Nxf7 (Nuclear RNA export factor 7), Mus musculus

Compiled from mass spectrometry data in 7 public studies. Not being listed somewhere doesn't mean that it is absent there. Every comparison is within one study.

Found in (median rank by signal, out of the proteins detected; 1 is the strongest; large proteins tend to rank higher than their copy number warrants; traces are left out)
- NSC-34 cells — #1900 of 6300 (1 study)
- embryo — #2000 of 5700 (1 study)

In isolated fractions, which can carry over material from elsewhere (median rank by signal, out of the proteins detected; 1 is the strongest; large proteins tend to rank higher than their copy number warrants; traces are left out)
- Engelbreth-Holm-Swarm sarcoma, extracellular matrix — #95 of 1600 (1 study)

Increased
- FOXO inhibitor vs none, both under mTOR inhibitor for 5 days [single pre-implantation mouse embryos]: 1.6-fold (n=4)
- 2iL to serum/LIF for 7 days vs 2iL [mouse E14Tg2a embryonic stem cells]: quantified only in SL day 7 (n=3)

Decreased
- LPS vs untreated, in ROSA control knockout cells [RAW264.7-Dox-Cas9 mouse macrophage cells with Cas9 induced by doxycycline]: 1.6-fold (n=3)

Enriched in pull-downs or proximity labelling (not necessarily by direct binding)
- FUS pull-down vs control pull-down [affinity pull-downs from cultured mouse cells]: 5.3-fold (n=4)